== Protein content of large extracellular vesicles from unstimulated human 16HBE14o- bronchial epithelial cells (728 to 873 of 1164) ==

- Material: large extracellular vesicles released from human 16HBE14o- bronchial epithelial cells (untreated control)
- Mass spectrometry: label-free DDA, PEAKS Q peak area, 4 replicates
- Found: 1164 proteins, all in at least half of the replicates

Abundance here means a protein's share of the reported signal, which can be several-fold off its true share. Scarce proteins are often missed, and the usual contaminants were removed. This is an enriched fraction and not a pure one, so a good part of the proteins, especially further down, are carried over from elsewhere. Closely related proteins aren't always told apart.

Disintegrin and metalloproteinase domain-containing protein 10 (ADAM10): 69 ppm, known location: cell membrane and Golgi; ADP-ribosylation factor-like protein 1 (ARL1): 68 ppm, known location: Golgi and membrane; Splicing factor 3A subunit 1 (SF3A1): 68 ppm, known location: nucleus; Dual specificity mitogen-activated protein kinase kinase 1 (MAP2K1): 67 ppm, seen in 3 of 4, known location: cytoplasm and cytoskeleton; Acyl-protein thioesterase 1 (LYPLA1): 67 ppm, known location: cytoplasm and cell membrane; DnaJ homolog subfamily C member 8 (DNAJC8): 67 ppm, seen in 3 of 4, known location: nucleus; Afadin (AFDN): 66 ppm, seen in 3 of 4, known location: cell junction and adherens junction; Coatomer subunit gamma-1 (COPG1): 66 ppm, known location: cytoplasm and Golgi; BolA-like protein 2 (BOLA2): 66 ppm, seen in 3 of 4, known location: cytoplasm and nucleus; Importin-9 (IPO9): 66 ppm, known location: cytoplasm and nucleus; Hypoxanthine-guanine phosphoribosyltransferase (HPRT1): 66 ppm, seen in 3 of 4, known location: cytoplasm; Lamin-B2 (LMNB2): 66 ppm, known location: nucleus; Microtubule-actin cross-linking factor 1, isoforms 1/2/3/4/5 (MACF1): 65 ppm, seen in 2 of 4, known location: cytoplasm and cytoskeleton; NEDD8-conjugating enzyme Ubc12 (UBE2M): 65 ppm; Alpha-soluble NSF attachment protein (NAPA): 65 ppm, known location: cell membrane; Coronin-1C (CORO1C): 65 ppm, known location: cell membrane and cell projection; Sorbitol dehydrogenase (SORD): 65 ppm, known location: mitochondrion and cell projection; Eukaryotic translation initiation factor 5 (EIF5): 64 ppm, seen in 3 of 4, known location: cytoplasm; WD40 repeat-containing protein SMU1 (SMU1): 64 ppm, known location: cytoplasm and nucleus; Ribonuclease inhibitor (RNH1): 64 ppm, known location: cytoplasm and nucleus; 26S proteasome non-ATPase regulatory subunit 14 (PSMD14): 64 ppm, seen in 3 of 4; Tubulin alpha chain-like 3 (TUBAL3): 63 ppm, known location: cytoplasm and cytoskeleton.
Serine/threonine-protein phosphatase PP1-alpha catalytic subunit (PPP1CA): 63 ppm, seen in 3 of 4, known location: cytoplasm and nucleus; Calcium-regulated heat-stable protein 1 (CARHSP1): 62 ppm, seen in 2 of 4, known location: cytoplasm and p-body; AP-1 complex subunit sigma-1A (AP1S1): 62 ppm, known location: Golgi and cytoplasmic vesicle membrane; Aminopeptidase B (RNPEP): 62 ppm, known location: secreted; Serine hydroxymethyltransferase, cytosolic (SHMT1): 61 ppm, known location: cytoplasm; UBX domain-containing protein 1 (UBXN1): 61 ppm, known location: cytoplasm; Guanine nucleotide-binding protein G(I)/G(S)/G(O) subunit gamma-5 (GNG5): 61 ppm, seen in 3 of 4, known location: cell membrane; Omega-amidase NIT2 (NIT2): 60 ppm, known location: cytoplasm; Ras-related protein Rab-21 (RAB21): 60 ppm, seen in 3 of 4, known location: endoplasmic reticulum and Golgi; F-actin-capping protein subunit alpha-2 (CAPZA2): 60 ppm, seen in 3 of 4; Superoxide dismutase [Mn], mitochondrial (SOD2): 60 ppm, seen in 3 of 4, known location: mitochondrion; Desmoglein-2 (DSG2): 60 ppm, seen in 3 of 4, known location: cell membrane and cell junction; Myosin-10 (MYH10): 59 ppm, seen in 2 of 4, known location: cell projection and lamellipodium; Alpha-aminoadipic semialdehyde dehydrogenase (ALDH7A1): 59 ppm, seen in 3 of 4, known location: cytoplasm and cytosol; N(G),N(G)-dimethylarginine dimethylaminohydrolase 1 (DDAH1): 59 ppm, seen in 3 of 4; Histone H1.0 (H1-0): 58 ppm, seen in 2 of 4, known location: nucleus and chromosome; Isoleucine--tRNA ligase, cytoplasmic (IARS1): 58 ppm, known location: cytoplasm and cytosol; Vesicle-associated membrane protein-associated protein A (VAPA): 58 ppm, seen in 2 of 4, known location: endoplasmic reticulum and cell membrane; Inosine triphosphate pyrophosphatase (ITPA): 58 ppm, known location: cytoplasm; 3-hydroxyacyl-CoA dehydrogenase type-2 (HSD17B10): 58 ppm, known location: mitochondrion; Claudin-7 (CLDN7): 58 ppm, known location: cell membrane and basolateral cell membrane; Cofilin-2 (CFL2): 58 ppm, seen in 3 of 4, known location: nucleus and cytoplasm.
Cathepsin B (CTSB): 57 ppm, seen in 3 of 4, known location: lysosome and melanosome; Unconventional myosin-Ie (MYO1E): 57 ppm, seen in 3 of 4, known location: cytoplasm and cytoskeleton; Unconventional myosin-VI (MYO6): 57 ppm, known location: Golgi and nucleus; Protein transport protein Sec23B (SEC23B): 56 ppm, known location: cytoplasmic vesicle and copii-coated vesicle membrane; Eukaryotic translation initiation factor 3 subunit E (EIF3E): 56 ppm, known location: cytoplasm and nucleus; Thioredoxin-dependent peroxide reductase, mitochondrial (PRDX3): 56 ppm, seen in 2 of 4, known location: mitochondrion and cytoplasm; Histidine--tRNA ligase, cytoplasmic (HARS1): 56 ppm, known location: cytoplasm; AH receptor-interacting protein (AIP): 55 ppm, known location: cytoplasm; Mitochondrial fission 1 protein (FIS1): 55 ppm, known location: mitochondrion and peroxisome; ELAV-like protein 1 (ELAVL1): 55 ppm, seen in 3 of 4, known location: cytoplasm and nucleus; Aldo-keto reductase family 1 member A1 (AKR1A1): 54 ppm, known location: cytoplasm and cytosol; Serine/arginine-rich splicing factor 7 (SRSF7): 54 ppm, known location: nucleus and cytoplasm; Peptidyl-prolyl cis-trans isomerase H (PPIH): 54 ppm, known location: nucleus and cytoplasm; Inositol-3-phosphate synthase 1 (ISYNA1): 54 ppm, known location: cytoplasm; S-adenosylmethionine synthase isoform type-2 (MAT2A): 54 ppm; Mucin-1 (MUC1): 54 ppm, seen in 3 of 4, known location: apical cell membrane and secreted; Sorting nexin-1 (SNX1): 53 ppm, seen in 3 of 4, known location: endosome membrane and Golgi; Spectrin beta chain, non-erythrocytic 2 (SPTBN2): 53 ppm, seen in 2 of 4, known location: cytoplasm and cytoskeleton; DNA-dependent protein kinase catalytic subunit (PRKDC): 53 ppm, seen in 2 of 4, known location: nucleus and nucleolus; Laminin subunit gamma-1 (LAMC1): 53 ppm, seen in 2 of 4, known location: secreted and extracellular space; Elongation factor Tu, mitochondrial (TUFM): 52 ppm, seen in 2 of 4, known location: mitochondrion; Protein PBDC1 (PBDC1): 52 ppm, seen in 3 of 4.
Histone-binding protein RBBP7 (RBBP7): 52 ppm, seen in 3 of 4, known location: nucleus; Heterogeneous nuclear ribonucleoprotein A0 (HNRNPA0): 52 ppm, known location: nucleus; Dynein light chain 1, cytoplasmic (DYNLL1): 52 ppm, seen in 3 of 4, known location: cytoplasm and cytoskeleton; Adenylosuccinate synthetase isozyme 2 (ADSS2): 52 ppm, seen in 3 of 4, known location: cytoplasm and mitochondrion; Kinesin-like protein KIF23 (KIF23): 51 ppm, known location: nucleus and cytoplasm; SUMO-activating enzyme subunit 2 (UBA2): 51 ppm, seen in 3 of 4, known location: cytoplasm and nucleus; Thymidine phosphorylase (TYMP): 51 ppm, seen in 2 of 4; AP-1 complex subunit gamma-1 (AP1G1): 51 ppm, known location: Golgi and cytoplasmic vesicle; Serine--tRNA ligase, cytoplasmic (SARS1): 50 ppm, known location: cytoplasm and nucleus; Deoxyuridine 5'-triphosphate nucleotidohydrolase, mitochondrial (DUT): 50 ppm, known location: nucleus and mitochondrion; Ubiquitin-fold modifier 1 (UFM1): 50 ppm, seen in 3 of 4, known location: nucleus and cytoplasm; Eukaryotic translation initiation factor 3 subunit B (EIF3B): 49 ppm, seen in 3 of 4, known location: cytoplasm and stress granule; Protein phosphatase 1 regulatory subunit 7 (PPP1R7): 49 ppm, seen in 3 of 4, known location: nucleus; Jupiter microtubule associated homolog 2 (JPT2): 49 ppm, seen in 3 of 4, known location: cytoplasm and nucleus; Ras-related protein Rab-8A (RAB8A): 49 ppm, seen in 3 of 4, known location: cell membrane and Golgi; Protein phosphatase methylesterase 1 (PPME1): 49 ppm; Rab GDP dissociation inhibitor alpha (GDI1): 49 ppm, seen in 3 of 4, known location: cytoplasm and Golgi; Transcription factor BTF3 (BTF3): 49 ppm, seen in 3 of 4, known location: cytoplasm and nucleus; Parathymosin (PTMS): 48 ppm, seen in 2 of 4; Fumarate hydratase, mitochondrial (FH): 48 ppm, seen in 3 of 4, known location: mitochondrion and cytoplasm; Endophilin-A2 (SH3GL1): 48 ppm, seen in 3 of 4, known location: cytoplasm and early endosome membrane; Peptidyl-prolyl cis-trans isomerase FKBP2 (FKBP2): 48 ppm, seen in 3 of 4, known location: endoplasmic reticulum.
BRO1 domain-containing protein BROX (BROX): 48 ppm, seen in 3 of 4, known location: nucleus; Histone H2A type 1-A (H2AC1): 48 ppm, known location: nucleus and chromosome; Osteoclast-stimulating factor 1 (OSTF1): 48 ppm, known location: cytoplasm; Malignant T-cell-amplified sequence 1 (MCTS1): 47 ppm, seen in 2 of 4, known location: cytoplasm; U5 small nuclear ribonucleoprotein 200 kDa helicase (SNRNP200): 47 ppm, seen in 3 of 4, known location: nucleus; Beta-hexosaminidase subunit beta (HEXB): 47 ppm, known location: lysosome and cytoplasmic vesicle; S-formylglutathione hydrolase (ESD): 47 ppm, seen in 3 of 4, known location: cytoplasm and cytoplasmic vesicle; CD82 antigen (CD82): 46 ppm, seen in 3 of 4, known location: cell membrane and cytoplasmic vesicle; Transcription elongation factor A protein 1 (TCEA1): 46 ppm, seen in 3 of 4, known location: nucleus; Laminin subunit gamma-2 (LAMC2): 46 ppm, seen in 3 of 4, known location: secreted and extracellular space; Nuclear ubiquitous casein and cyclin-dependent kinase substrate 1 (NUCKS1): 46 ppm, seen in 2 of 4, known location: nucleus and chromosome; UMP-CMP kinase (CMPK1): 46 ppm, known location: nucleus and cytoplasm; Sorcin (SRI): 46 ppm, seen in 3 of 4, known location: cytoplasm and sarcoplasmic reticulum membrane; Importin-5 (IPO5): 46 ppm, known location: cytoplasm and nucleus; SWI/SNF-related matrix-associated actin-dependent regulator of chromatin subfamily A member 4 (SMARCA4): 45 ppm, seen in 3 of 4, known location: nucleus; Plakophilin-1 (PKP1): 45 ppm, known location: cell junction and desmosome; Prolyl endopeptidase (PREP): 45 ppm, seen in 3 of 4, known location: cytoplasm; Cytosolic non-specific dipeptidase (CNDP2): 44 ppm, known location: cytoplasm; Coatomer subunit zeta-1 (COPZ1): 44 ppm, seen in 3 of 4, known location: cytoplasm and Golgi; Eukaryotic translation initiation factor 1 (EIF1): 44 ppm, seen in 3 of 4, known location: cytoplasm; Phenylalanine--tRNA ligase alpha subunit (FARSA): 43 ppm, seen in 3 of 4, known location: cytoplasm; Transformer-2 protein homolog beta (TRA2B): 43 ppm, known location: nucleus.
Apoptosis-associated speck-like protein containing a CARD (PYCARD): 43 ppm, seen in 3 of 4, known location: cytoplasm and inflammasome; 1-phosphatidylinositol 4,5-bisphosphate phosphodiesterase beta-3 (PLCB3): 42 ppm, known location: cytoplasm and membrane; Epidermal growth factor receptor kinase substrate 8-like protein 2 (EPS8L2): 42 ppm, seen in 2 of 4, known location: cytoplasm and cell projection; Serine/threonine-protein phosphatase 2A activator (PTPA): 42 ppm, seen in 3 of 4, known location: cytoplasm and nucleus; Pre-mRNA-processing-splicing factor 8 (PRPF8): 41 ppm, known location: nucleus; Methionine--tRNA ligase, cytoplasmic (MARS1): 41 ppm, seen in 3 of 4, known location: cytoplasm and cytosol; NACHT, LRR and PYD domains-containing protein 2 (NLRP2): 41 ppm, known location: cytoplasm; Acidic leucine-rich nuclear phosphoprotein 32 family member A (ANP32A): 41 ppm, known location: nucleus and cytoplasm; Host cell factor 1 (HCFC1): 41 ppm, seen in 3 of 4, known location: cytoplasm and nucleus; 26S proteasome non-ATPase regulatory subunit 5 (PSMD5): 41 ppm; Splicing factor 1 (SF1): 40 ppm, seen in 3 of 4, known location: nucleus; Adapter molecule crk (CRK): 40 ppm, known location: cytoplasm and cell membrane; Calumenin (CALU): 40 ppm, seen in 3 of 4, known location: endoplasmic reticulum and Golgi; Eukaryotic translation initiation factor 1A, X-chromosomal (EIF1AX): 40 ppm, seen in 2 of 4, known location: cytoplasm; Tropomyosin alpha-3 chain (TPM3): 39 ppm, seen in 2 of 4, known location: cytoplasm and cytoskeleton; Annexin A6 (ANXA6): 39 ppm, known location: cytoplasm and melanosome; Inosine-5'-monophosphate dehydrogenase 2 (IMPDH2): 39 ppm, seen in 3 of 4, known location: cytoplasm and nucleus; Electron transfer flavoprotein subunit beta (ETFB): 39 ppm, known location: mitochondrion; Amyloid-beta precursor protein (APP): 38 ppm, seen in 3 of 4, known location: cell membrane and membrane; Heme-binding protein 2 (HEBP2): 38 ppm, seen in 3 of 4, known location: cytoplasm and mitochondrion; RNA-binding protein 8A (RBM8A): 38 ppm, seen in 3 of 4, known location: nucleus and cytoplasm; Sorting nexin-2 (SNX2): 38 ppm, known location: early endosome membrane and cell projection.
N-acetylneuraminate-9-phosphate synthase (NANS): 38 ppm, seen in 2 of 4; DAZ-associated protein 1 (DAZAP1): 37 ppm, seen in 3 of 4, known location: cytoplasm and nucleus; Arfaptin-1 (ARFIP1): 37 ppm, seen in 2 of 4, known location: Golgi; Xaa-Pro dipeptidase (PEPD): 37 ppm, seen in 3 of 4; Serpin B5 (SERPINB5): 37 ppm, seen in 3 of 4, known location: secreted and extracellular space; Diphosphomevalonate decarboxylase (MVD): 37 ppm, seen in 2 of 4, known location: cytoplasm; 26S proteasome non-ATPase regulatory subunit 7 (PSMD7): 37 ppm; Agrin (AGRN): 36 ppm, seen in 2 of 4, known location: secreted and extracellular space; Pleckstrin homology-like domain family B member 2 (PHLDB2): 36 ppm, seen in 3 of 4, known location: cytoplasm and cell cortex; Nuclear transport factor 2 (NUTF2): 36 ppm, seen in 3 of 4, known location: cytoplasm and cytosol; Protein NOXP20 (FAM114A1): 36 ppm, known location: cytoplasm; Nuclear autoantigenic sperm protein (NASP): 36 ppm, known location: cytoplasm and nucleus; RuvB-like 2 (RUVBL2): 36 ppm, known location: nucleus and nucleoplasm; Epiplakin (EPPK1): 36 ppm, known location: cytoplasm and cytoskeleton.